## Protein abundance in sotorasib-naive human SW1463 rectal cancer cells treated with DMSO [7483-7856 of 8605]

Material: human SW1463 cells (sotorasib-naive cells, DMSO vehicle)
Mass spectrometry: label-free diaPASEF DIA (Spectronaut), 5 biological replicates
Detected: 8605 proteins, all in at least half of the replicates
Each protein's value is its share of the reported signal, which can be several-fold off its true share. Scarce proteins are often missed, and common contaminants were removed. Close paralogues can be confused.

DOP1A (Protein DOP1A): 4.9 ppm; P3H4 (Endoplasmic reticulum protein SC65): 4.9 ppm; ANKRD50 (Ankyrin repeat domain-containing protein 50): 4.9 ppm; NXN (Nucleoredoxin): 4.9 ppm; MIB2 (E3 ubiquitin-protein ligase MIB2): 4.9 ppm; CCND1 (G1/S-specific cyclin-D1): 4.9 ppm; OASL (2'-5'-oligoadenylate synthase-like protein): 4.9 ppm; WDR25 (WD repeat-containing protein 25): 4.9 ppm; NEURL4 (Neuralized-like protein 4): 4.9 ppm; MIGA2 (Mitoguardin 2): 4.9 ppm; IFT57 (Intraflagellar transport protein 57 homolog): 4.9 ppm; DNMT3A (DNA (cytosine-5)-methyltransferase 3A): 4.9 ppm; DEAF1 (Deformed epidermal autoregulatory factor 1 homolog): 4.9 ppm; LATS1 (Serine/threonine-protein kinase LATS1): 4.9 ppm; JUN (Transcription factor Jun): 4.9 ppm; CDAN1 (Codanin-1): 4.9 ppm; CLSPN (Claspin): 4.9 ppm; PLEKHB1 (Pleckstrin homology domain-containing family B member 1): 4.9 ppm; ZER1 (Protein zer-1 homolog): 4.9 ppm; RUBCN (Run domain Beclin-1-interacting and cysteine-rich domain-containing protein): 4.9 ppm; MX1 (Interferon-induced GTP-binding protein Mx1): 4.9 ppm; FAM234B (Family with sequence similarity 234 member B): 4.9 ppm.
STK17B (Serine/threonine-protein kinase 17B): 4.9 ppm; BCL9L (B-cell CLL/lymphoma 9-like protein): 4.9 ppm; DONSON (Protein downstream neighbor of Son): 4.8 ppm; UBN1 (Ubinuclein-1): 4.8 ppm; CLCN6 (H(+)/Cl(-) exchange transporter 6): 4.8 ppm; TMCO6 (Transmembrane and coiled-coil domain-containing protein 6): 4.8 ppm; KIF18A (Kinesin-like protein KIF18A): 4.8 ppm; DPY19L3 (Protein C-mannosyl-transferase DPY19L3): 4.8 ppm; MANEA (Glycoprotein endo-alpha-1,2-mannosidase): 4.8 ppm; DBNDD1 (Dysbindin domain-containing protein 1): 4.8 ppm; ARSB (Arylsulfatase B): 4.8 ppm; GFOD2 (Glucose-fructose oxidoreductase domain-containing protein 2): 4.8 ppm; REEP3 (Receptor expression-enhancing protein 3): 4.8 ppm; RRAGD (Ras-related GTP-binding protein D): 4.8 ppm; PCNX3 (Pecanex-like protein 3): 4.8 ppm; MVB12B (Multivesicular body subunit 12B): 4.8 ppm; RERE (Arginine-glutamic acid dipeptide repeats protein): 4.8 ppm; DENND6A (Protein DENND6A): 4.8 ppm; SEZ6L2 (Seizure 6-like protein 2): 4.8 ppm; DMWD (Dystrophia myotonica WD repeat-containing protein): 4.8 ppm; WDFY3 (WD repeat and FYVE domain-containing protein 3): 4.8 ppm; ARHGEF17 (Rho guanine nucleotide exchange factor 17): 4.8 ppm.
CPNE8 (Copine-8): 4.8 ppm; GBP2 (Guanylate-binding protein 2): 4.8 ppm; CYP2U1 (Cytochrome P450 2U1): 4.8 ppm; FCHSD2 (F-BAR and double SH3 domains protein 2): 4.8 ppm; PCLAF (PCNA-associated factor): 4.8 ppm; FAM120C (Family with sequence similarity 120C): 4.8 ppm; AUTS2 (Autism susceptibility gene 2 protein): 4.8 ppm; MEF2D (Myocyte-specific enhancer factor 2D): 4.8 ppm; MEST (Mesoderm-specific transcript homolog protein): 4.8 ppm; TBC1D30 (TBC1 domain family member 30): 4.7 ppm; BRI3 (Membrane protein BRI3): 4.7 ppm; PRUNE2 (Protein prune homolog 2): 4.7 ppm; KLHL18 (Kelch-like protein 18): 4.7 ppm; ATL1 (Atlastin-1): 4.7 ppm; COL6A2 (Collagen alpha-2(VI) chain): 4.7 ppm; TINAGL1 (Tubulointerstitial nephritis antigen-like): 4.7 ppm; VAMP5 (Vesicle-associated membrane protein 5): 4.7 ppm; CUL7 (Cullin-7): 4.7 ppm; NR2F1 (COUP transcription factor 1): 4.7 ppm; DVL1 (Segment polarity protein dishevelled homolog DVL-1): 4.7 ppm; ICE2 (Little elongation complex subunit 2): 4.7 ppm; C18orf32 (UPF0729 protein C18orf32): 4.7 ppm.
DOT1L (Histone-lysine N-methyltransferase, H3 lysine-79 specific): 4.7 ppm; R3HDM4 (R3H domain-containing protein 4): 4.7 ppm; CPNE2 (Copine-2): 4.7 ppm; TXNDC11 (Thioredoxin domain-containing protein 11): 4.7 ppm; C9orf85 (Uncharacterized protein C9orf85): 4.7 ppm; SETD1B (Histone-lysine N-methyltransferase SETD1B): 4.7 ppm; FRK (Tyrosine-protein kinase FRK): 4.7 ppm; FBXW5 (F-box/WD repeat-containing protein 5): 4.7 ppm; ATPSCKMT (ATP synthase subunit C lysine N-methyltransferase): 4.7 ppm; OTUB2 (Ubiquitin thioesterase OTUB2): 4.7 ppm; CCPG1 (Cell cycle progression protein 1): 4.7 ppm; TMEM63C (Osmosensitive cation channel TMEM63C): 4.7 ppm; SGSH (N-sulphoglucosamine sulphohydrolase): 4.7 ppm; ARMC5 (Armadillo repeat-containing protein 5): 4.7 ppm; ERCC6 (DNA excision repair protein ERCC-6): 4.7 ppm; MAGED1 (Melanoma-associated antigen D1): 4.7 ppm; CTNNBIP1 (Beta-catenin-interacting protein 1): 4.7 ppm; EPC1 (Enhancer of polycomb homolog 1): 4.7 ppm; CGAS (Cyclic GMP-AMP synthase): 4.7 ppm; BTBD9 (BTB/POZ domain-containing protein 9): 4.7 ppm; KAT6B (Histone acetyltransferase KAT6B): 4.7 ppm; ERCC8 (DNA excision repair protein ERCC-8): 4.6 ppm.
KANSL1 (KAT8 regulatory NSL complex subunit 1): 4.6 ppm; SNX16 (Sorting nexin-16): 4.6 ppm; UBE3B (Ubiquitin-protein ligase E3B): 4.6 ppm; ZWINT (Outer kinetochore KNL1 complex subunit ZWINT): 4.6 ppm; BMPR1A (Bone morphogenetic protein receptor type-1A): 4.6 ppm; RWDD2B (RWD domain-containing protein 2B): 4.6 ppm; TUBGCP5 (Gamma-tubulin complex component 5): 4.6 ppm; CEP63 (Centrosomal protein 63): 4.6 ppm; USP6NL (USP6 N-terminal-like protein): 4.6 ppm; PAM (Peptidyl-glycine alpha-amidating monooxygenase): 4.6 ppm; GBP1 (Guanylate-binding protein 1): 4.6 ppm; PRICKLE3 (Prickle planar cell polarity protein 3): 4.6 ppm; ZFAND5 (AN1-type zinc finger protein 5): 4.6 ppm; C16orf87 (UPF0547 protein C16orf87): 4.6 ppm; CXXC5 (CXXC-type zinc finger protein 5): 4.6 ppm; EEIG1 (Early estrogen-induced gene 1 protein): 4.6 ppm; LRP11 (Low-density lipoprotein receptor-related protein 11): 4.6 ppm; RIGI (Antiviral innate immune response receptor RIG-I): 4.6 ppm; FANCB (Fanconi anemia group B protein): 4.6 ppm; SRSF8 (Serine/arginine-rich splicing factor 8): 4.6 ppm; UBE2J2 (Ubiquitin-conjugating enzyme E2 J2): 4.6 ppm; SEMA4C (Semaphorin-4C): 4.6 ppm.
PMM1 (Phosphomannomutase 1): 4.6 ppm; PCGF5 (Polycomb group RING finger protein 5): 4.6 ppm; LAMB3 (Laminin subunit beta-3): 4.6 ppm; LSM10 (U7 snRNA-associated Sm-like protein LSm10): 4.6 ppm; PRDM15 (PR domain zinc finger protein 15): 4.6 ppm; JUND (Transcription factor JunD): 4.6 ppm; PDP2 ([Pyruvate dehydrogenase [acetyl-transferring]]-phosphatase 2, mitochondrial): 4.5 ppm; SLC36A1 (Proton-coupled amino acid transporter 1): 4.5 ppm; CKM (Creatine kinase M-type): 4.5 ppm; SEMA3A (Semaphorin-3A): 4.5 ppm; MAP2K5 (Dual specificity mitogen-activated protein kinase kinase 5): 4.5 ppm; POLL (DNA polymerase lambda): 4.5 ppm; ZNF644 (Zinc finger protein 644): 4.5 ppm; KIRREL1 (Kin of IRRE-like protein 1): 4.5 ppm; PRR14 (Proline-rich protein 14): 4.5 ppm; KDM2B (Lysine-specific demethylase 2B): 4.5 ppm; LAMC2 (Laminin subunit gamma-2): 4.5 ppm; ACVR2A (Activin receptor type-2A): 4.5 ppm; BLM (RecQ-like DNA helicase BLM): 4.5 ppm; TAF1C (TATA box-binding protein-associated factor RNA polymerase I subunit C): 4.5 ppm; LIMK1 (LIM domain kinase 1): 4.5 ppm; FSD1 (Fibronectin type III and SPRY domain-containing protein 1): 4.5 ppm.
SGTB (Small glutamine-rich tetratricopeptide repeat-containing protein beta): 4.5 ppm; PHF19 (PHD finger protein 19): 4.5 ppm; TCIRG1 (V-type proton ATPase 116 kDa subunit a 3): 4.5 ppm; A0A494C100 (DNA helicase): 4.5 ppm; STIL (SCL-interrupting locus protein): 4.5 ppm; PIAS4 (E3 SUMO-protein ligase PIAS4): 4.5 ppm; DSC2 (Desmocollin-2): 4.5 ppm; WDR76 (WD repeat-containing protein 76): 4.5 ppm; E2F5 (Transcription factor E2F5): 4.4 ppm; LRRC31 (Leucine-rich repeat-containing protein 31): 4.4 ppm; RNF146 (E3 ubiquitin-protein ligase RNF146): 4.4 ppm; CENPP (Centromere protein P): 4.4 ppm; LTO1 (Protein LTO1 homolog): 4.4 ppm; ACVR1 (Activin receptor type-1): 4.4 ppm; CDC42EP5 (Cdc42 effector protein 5): 4.4 ppm; NHS (Actin remodeling regulator NHS): 4.4 ppm; ZNF281 (Zinc finger protein 281): 4.4 ppm; GPNMB (Transmembrane glycoprotein NMB): 4.4 ppm; ULK3 (Serine/threonine-protein kinase ULK3): 4.4 ppm; HYI (Putative hydroxypyruvate isomerase): 4.4 ppm; GRAMD2B (GRAM domain-containing protein 2B): 4.4 ppm; CDIN1 (CDAN1-interacting nuclease 1): 4.4 ppm.
ARVCF (Splicing regulator ARVCF): 4.4 ppm; HYCC1 (Hyccin): 4.4 ppm; ATG14 (Beclin 1-associated autophagy-related key regulator): 4.4 ppm; RTEL1 (Regulator of telomere elongation helicase 1): 4.4 ppm; FAM118A (Protein FAM118A): 4.4 ppm; CNK3/IPCEF1 (CNK3/IPCEF1 fusion protein): 4.4 ppm; INIP (SOSS complex subunit C): 4.4 ppm; PACS2 (Phosphofurin acidic cluster sorting protein 2): 4.4 ppm; CENPQ (Centromere protein Q): 4.4 ppm; CCDC85C (Coiled-coil domain-containing protein 85C): 4.4 ppm; POMK (Protein O-mannose kinase): 4.4 ppm; RBPMS (RNA-binding protein with multiple splicing): 4.3 ppm; SLC15A1 (Solute carrier family 15 member 1): 4.3 ppm; NRP2 (Neuropilin-2): 4.3 ppm; GGT6 (Glutathione hydrolase 6): 4.3 ppm; TMTC4 (Protein O-mannosyl-transferase TMTC4): 4.3 ppm; RLF (Zinc finger protein Rlf): 4.3 ppm; KCTD2 (BTB/POZ domain-containing protein KCTD2): 4.3 ppm; ZNF16 (Zinc finger protein 16): 4.3 ppm; SHCBP1 (SHC SH2 domain-binding protein 1): 4.3 ppm; TCF3 (Transcription factor E2-alpha): 4.3 ppm; PKNOX1 (Homeobox protein PKNOX1): 4.3 ppm.
ERO1B (ERO1-like protein beta): 4.3 ppm; SSX2IP (Afadin- and alpha-actinin-binding protein): 4.3 ppm; PPP1R18 (Phostensin): 4.3 ppm; CDCA3 (Cell division cycle-associated protein 3): 4.3 ppm; MEX3D (RNA-binding protein MEX3D): 4.3 ppm; TTC7A (Tetratricopeptide repeat protein 7A): 4.3 ppm; PTPRE (Receptor-type tyrosine-protein phosphatase epsilon): 4.3 ppm; OSMR (Oncostatin-M-specific receptor subunit beta): 4.3 ppm; MUC2 (Mucin-2): 4.3 ppm; TYMP (Thymidine phosphorylase): 4.3 ppm; SH3RF2 (E3 ubiquitin-protein ligase SH3RF2): 4.3 ppm; ITPRIP (Inositol 1,4,5-trisphosphate receptor-interacting protein): 4.3 ppm; MTRF1L (Peptide chain release factor 1-like, mitochondrial): 4.3 ppm; SEC14L4 (SEC14-like protein 4): 4.3 ppm; MED31 (Mediator of RNA polymerase II transcription subunit 31): 4.2 ppm; ZBTB38 (Zinc finger and BTB domain-containing protein 38): 4.2 ppm; MAP1B (Microtubule-associated protein 1B): 4.2 ppm; CCSER2 (Serine-rich coiled-coil domain-containing protein 2): 4.2 ppm; MAP4K2 (Mitogen-activated protein kinase kinase kinase kinase 2): 4.2 ppm; SLC2A4 (Solute carrier family 2, facilitated glucose transporter member 4): 4.2 ppm; PANX1 (Pannexin-1): 4.2 ppm; L3HYPDH (Trans-3-hydroxy-L-proline dehydratase): 4.2 ppm.
GIGYF1 (GRB10-interacting GYF protein 1): 4.2 ppm; N4BP2L2 (NEDD4 binding protein 2 like 2): 4.2 ppm; SLC2A3/SLC2A14 (Solute carrier family 2, facilitated glucose transporter member 3): 4.2 ppm; TNFRSF21 (Tumor necrosis factor receptor superfamily member 21): 4.2 ppm; ZNF324 (Zinc finger protein 324A): 4.2 ppm; ZNF121 (Zinc finger protein 121): 4.2 ppm; ZNF106 (Zinc finger protein 106): 4.2 ppm; CTIF (CBP80/20-dependent translation initiation factor): 4.2 ppm; TRIM15 (E3 ubiquitin-protein ligase TRIM15): 4.2 ppm; IMMP2L (Mitochondrial inner membrane protease subunit 2): 4.2 ppm; BAG4 (BAG family molecular chaperone regulator 4): 4.2 ppm; RELT (Tumor necrosis factor receptor superfamily member 19L): 4.2 ppm; PLEKHG4 (Puratrophin-1): 4.2 ppm; SFMBT1 (Scm-like with four MBT domains protein 1): 4.2 ppm; DAP (Death-associated protein 1): 4.2 ppm; OXLD1 (Oxidoreductase-like domain-containing protein 1): 4.2 ppm; FLNC (Filamin-C): 4.1 ppm; SLC66A2 (Solute carrier family 66 member 2): 4.1 ppm; PGGHG (Protein-glucosylgalactosylhydroxylysine glucosidase): 4.1 ppm; MIER2 (Mesoderm induction early response protein 2): 4.1 ppm; PFKFB4 (6-phosphofructo-2-kinase/fructose-2,6-bisphosphatase 4): 4.1 ppm; ATP11C (Phospholipid-transporting ATPase IG): 4.1 ppm.
PRR15 (Proline-rich protein 15): 4.1 ppm; CPT1B (Carnitine O-palmitoyltransferase 1, muscle isoform): 4.1 ppm; ATF2 (Cyclic AMP-dependent transcription factor ATF-2): 4.1 ppm; CCDC28A (Coiled-coil domain-containing protein 28A): 4.1 ppm; QRICH2 (Glutamine rich 2): 4.1 ppm; TRERF1 (Transcriptional-regulating factor 1): 4.1 ppm; NET1 (Neuroepithelial cell-transforming gene 1 protein): 4.1 ppm; UBE2E2 (Ubiquitin conjugating enzyme E2 E2): 4.1 ppm; RAPGEFL1 (Rap guanine nucleotide exchange factor-like 1): 4.1 ppm; CCDC174 (Coiled-coil domain-containing protein 174): 4.1 ppm; SDR16C5 (Epidermal retinol dehydrogenase 2): 4.1 ppm; POM121 (Nuclear envelope pore membrane protein POM 121): 4.1 ppm; RASSF4 (Ras association domain-containing protein 4): 4.1 ppm; TENM2 (Teneurin-2): 4.1 ppm; CRACR2A (EF-hand calcium-binding domain-containing protein 4B): 4.1 ppm; CDC25C (M-phase inducer phosphatase 3): 4.1 ppm; SERPINA3 (Alpha-1-antichymotrypsin): 4.1 ppm; SNX25 (Sorting nexin-25): 4.1 ppm; ZNF845 (Zinc finger protein 845): 4.1 ppm; JMJD4 (2-oxoglutarate and iron-dependent oxygenase JMJD4): 4.1 ppm; C14orf119 (Uncharacterized protein C14orf119): 4.1 ppm; ZSWIM1 (Zinc finger SWIM domain-containing protein 1): 4.1 ppm.
STYX (Serine/threonine/tyrosine-interacting protein): 4.1 ppm; BNIP2 (BCL2/adenovirus E1B 19 kDa protein-interacting protein 2): 4.1 ppm; FKRP (Ribitol 5-phosphate transferase FKRP): 4.1 ppm; ISM2 (Isthmin-2): 4.1 ppm; TMEM38A (Trimeric intracellular cation channel type A): 4.1 ppm; BMPR2 (Bone morphogenetic protein receptor type-2): 4.1 ppm; MTCL1 (Microtubule cross-linking factor 1): 4.1 ppm; TAF9B (Transcription initiation factor TFIID subunit 9B): 4.1 ppm; IFIT1 (Antiviral innate immune response effector IFIT1): 4.1 ppm; NIPAL2 (NIPA-like protein 2): 4.1 ppm; ISYNA1 (Inositol-3-phosphate synthase 1): 4.1 ppm; GID4 (Glucose-induced degradation protein 4 homolog): 4.1 ppm; PITPNM1 (Membrane-associated phosphatidylinositol transfer protein 1): 4.1 ppm; APOBEC3F (DNA dC->dU-editing enzyme APOBEC-3F): 4 ppm; TYW3 (tRNA wybutosine-synthesizing protein 3 homolog): 4 ppm; COQ10B (Coenzyme Q-binding protein COQ10 homolog B, mitochondrial): 4 ppm; BICRA (BRD4-interacting chromatin-remodeling complex-associated protein): 4 ppm; IGLL5 (Immunoglobulin lambda-like polypeptide 5): 4 ppm; TRIAP1 (TP53-regulated inhibitor of apoptosis 1): 4 ppm; MELK (Maternal embryonic leucine zipper kinase): 4 ppm; MUS81 (Structure-specific endonuclease subunit MUS81): 4 ppm; GTF3A (Transcription factor IIIA): 4 ppm.
ZFHX4 (Zinc finger homeobox protein 4): 4 ppm; ZBTB33 (Transcriptional regulator Kaiso): 4 ppm; RBMS1 (RNA-binding motif, single-stranded-interacting protein 1): 4 ppm; CRACR2B (EF-hand calcium-binding domain-containing protein 4A): 4 ppm; PIP5K1C (Phosphatidylinositol 4-phosphate 5-kinase type-1 gamma): 4 ppm; MBIP (MAP3K12-binding inhibitory protein 1): 4 ppm; LCORL (Ligand-dependent nuclear receptor corepressor-like protein): 4 ppm; MLLT6 (Protein AF-17): 4 ppm; ITPRIPL2 (Inositol 1,4,5-trisphosphate receptor-interacting protein-like 2): 4 ppm; SIDT1 (SID1 transmembrane family member 1): 4 ppm; SLC39A5 (Zinc transporter ZIP5): 4 ppm; PAG1 (Phosphoprotein associated with glycosphingolipid-enriched microdomains 1): 4 ppm; TIPIN (TIMELESS-interacting protein): 4 ppm; NKAPD1 (Uncharacterized protein NKAPD1): 4 ppm; FZR1 (Fizzy-related protein homolog): 4 ppm; TRAF4 (TNF receptor-associated factor 4): 4 ppm; TBL1X (F-box-like/WD repeat-containing protein TBL1X): 4 ppm; NEK8 (Serine/threonine-protein kinase Nek8): 4 ppm; SGK1 (Serine/threonine-protein kinase Sgk1): 4 ppm; MTMR3 (Phosphatidylinositol-3,5-bisphosphate 3-phosphatase MTMR3): 4 ppm; RFXANK (DNA-binding protein RFXANK): 3.9 ppm; ENO1 (Enolase 1): 3.9 ppm.
SPINDOC (Spindlin interactor and repressor of chromatin-binding protein): 3.9 ppm; ZNF691 (Zinc finger protein 691): 3.9 ppm; SUV39H2 (Histone-lysine N-methyltransferase SUV39H2): 3.9 ppm; A0A6Q8PFP0 (Cyclin N-terminal domain-containing protein): 3.9 ppm; MPO (Myeloperoxidase): 3.9 ppm; TFE3 (Transcription factor E3): 3.9 ppm; BCL2L11 (Bcl-2-like protein 11): 3.9 ppm; CCDC91 (Coiled-coil domain-containing protein 91): 3.9 ppm; ULK1 (Serine/threonine-protein kinase ULK1): 3.9 ppm; MYBPC3 (Myosin-binding protein C, cardiac-type): 3.9 ppm; SLC26A11 (Sodium-independent sulfate anion transporter): 3.9 ppm; LRRC42 (Leucine-rich repeat-containing protein 42): 3.9 ppm; BMP7 (Bone morphogenetic protein 7): 3.9 ppm; BPGM (Bisphosphoglycerate mutase): 3.9 ppm; ATXN1L (Ataxin-1-like): 3.9 ppm; CEP164 (Centrosomal protein of 164 kDa): 3.9 ppm; CLK4 (Dual specificity protein kinase CLK4): 3.9 ppm; RFXAP (Regulatory factor X-associated protein): 3.9 ppm; TMEM62 (Transmembrane protein 62): 3.9 ppm; CRYAB (Alpha-crystallin B chain): 3.9 ppm; BCL9 (B-cell CLL/lymphoma 9 protein): 3.9 ppm; TMEM231 (Transmembrane protein 231): 3.8 ppm.
RTTN (Rotatin): 3.8 ppm; EPC2 (Enhancer of polycomb homolog 2): 3.8 ppm; RASAL3 (RAS protein activator like-3): 3.8 ppm; ANXA9 (Annexin A9): 3.8 ppm; SCG2 (Secretogranin-2): 3.8 ppm; SIPA1 (Signal-induced proliferation-associated protein 1): 3.8 ppm; FANCG (Fanconi anemia group G protein): 3.8 ppm; RAB36 (Ras-related protein Rab-36): 3.8 ppm; MTSS2 (Protein MTSS 2): 3.8 ppm; SNAPC3 (snRNA-activating protein complex subunit 3): 3.8 ppm; GTF2IRD1 (General transcription factor II-I repeat domain-containing protein 1): 3.8 ppm; CLUAP1 (Clusterin-associated protein 1): 3.8 ppm; CRIM1 (Cysteine-rich motor neuron 1 protein): 3.8 ppm; TPGS1 (Tubulin polyglutamylase complex subunit 1): 3.8 ppm; INPP4A (Inositol polyphosphate-4-phosphatase type I A): 3.8 ppm; DHDDS (Dehydrodolichyl diphosphate synthase complex subunit DHDDS): 3.8 ppm; ZC3H12D (Probable ribonuclease ZC3H12D): 3.8 ppm; SNAPC1 (snRNA-activating protein complex subunit 1): 3.8 ppm; SLC26A2 (Sulfate transporter): 3.8 ppm; KLHL26 (Kelch-like protein 26): 3.8 ppm; LPXN (Leupaxin): 3.8 ppm; SENP8 (Sentrin-specific protease 8): 3.8 ppm.
RAB32 (Ras-related protein Rab-32): 3.8 ppm; AKAP12 (A-kinase anchor protein 12): 3.8 ppm; E2F3 (Transcription factor E2F3): 3.8 ppm; ZNF7 (Zinc finger protein 7): 3.8 ppm; ZNF35 (Zinc finger protein 35): 3.8 ppm; KANK2 (KN motif and ankyrin repeat domain-containing protein 2): 3.8 ppm; TRDMT1 (tRNA (cytosine(38)-C(5))-methyltransferase): 3.8 ppm; ZZZ3 (ZZ-type zinc finger-containing protein 3): 3.7 ppm; CDK5RAP2 (CDK5 regulatory subunit-associated protein 2): 3.7 ppm; FBXO44 (F-box only protein 44): 3.7 ppm; CRACDL (CRACD-like protein): 3.7 ppm; C2orf76 (UPF0538 protein C2orf76): 3.7 ppm; DAGLA (Diacylglycerol lipase-alpha): 3.7 ppm; AFMID (Kynurenine formamidase): 3.7 ppm; ITGB8 (Integrin beta-8): 3.7 ppm; METAP1D (Methionine aminopeptidase 1D, mitochondrial): 3.7 ppm; BCLAF3 (BCLAF1 and THRAP3 family member 3): 3.7 ppm; MBOAT1 (Membrane-bound glycerophospholipid O-acyltransferase 1): 3.7 ppm; RASSF8 (Ras association domain-containing protein 8): 3.7 ppm; RPS6KC1 (Ribosomal protein S6 kinase delta-1): 3.7 ppm; EIF4EBP2 (Eukaryotic translation initiation factor 4E-binding protein 2): 3.7 ppm; STK32C (Serine/threonine-protein kinase 32C): 3.7 ppm.
TIMP2 (Metalloproteinase inhibitor 2): 3.7 ppm; ZNF639 (Zinc finger protein 639): 3.7 ppm; JAG1 (Protein jagged-1): 3.7 ppm; TRMT2B (tRNA (uracil-5-)-methyltransferase homolog B): 3.7 ppm; GFOD1 (Glucose-fructose oxidoreductase domain-containing protein 1): 3.7 ppm; RLIM (E3 ubiquitin-protein ligase RLIM): 3.7 ppm; ZNF462 (Zinc finger protein 462): 3.7 ppm; RBSN (Rabenosyn-5): 3.7 ppm; LRRC28 (Leucine-rich repeat-containing protein 28): 3.7 ppm; HAUS2 (HAUS augmin-like complex subunit 2): 3.7 ppm; ZMIZ1 (Zinc finger MIZ domain-containing protein 1): 3.7 ppm; SP110 (Sp110 nuclear body protein): 3.7 ppm; CALD1 (Caldesmon): 3.7 ppm; KRT7 (Keratin, type II cytoskeletal 7): 3.7 ppm; SLC41A2 (Solute carrier family 41 member 2): 3.7 ppm; LRP12 (Low-density lipoprotein receptor-related protein 12): 3.7 ppm; ZNF761 (Zinc finger protein 761): 3.7 ppm; LGR5 (Leucine-rich repeat-containing G-protein coupled receptor 5): 3.7 ppm; SKA1 (SKA complex subunit 1): 3.7 ppm; STOM (Stomatin): 3.7 ppm; TATDN3 (Deoxyribonuclease TATDN3): 3.7 ppm; MYRF (Myelin regulatory factor): 3.7 ppm.